## Pseudomonas aeruginosa rhlI, Acyl-homoserine-lactone synthase

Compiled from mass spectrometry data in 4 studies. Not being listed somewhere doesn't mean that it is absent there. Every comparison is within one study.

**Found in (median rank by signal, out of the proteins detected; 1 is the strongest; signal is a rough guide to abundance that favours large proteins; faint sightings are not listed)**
cultured cells  #2100 of 3900 (3 studies, 2100 to 2800)

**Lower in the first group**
Pseudomonas aeruginosa clinical isolate LESB58 grown in cation-adjusted Mueller-Hinton broth | carbenicillin (4 h) vs untreated 4 h control | 1.9× (n=4)
Pseudomonas aeruginosa UCBPP-PA14 cells in MOPS minimal medium | 24 h carbon starvation (after nitrogen starvation) vs 48 h nitrogen starvation | 14× (n=4)